**A8K168 (Malic enzyme) in Homo sapiens**

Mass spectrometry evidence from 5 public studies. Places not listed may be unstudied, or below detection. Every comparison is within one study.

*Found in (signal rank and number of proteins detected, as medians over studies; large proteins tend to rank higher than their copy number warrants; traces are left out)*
  liver perfusate — no. 77 of 170 (1 study)
  coronary artery smooth muscle cells — no. 890 of 3600 (2 studies, 820 to 950)
  liver microtissues — no. 730 of 1300 (1 study)
  craniopharyngioma — no. 2800 of 5300 (1 study)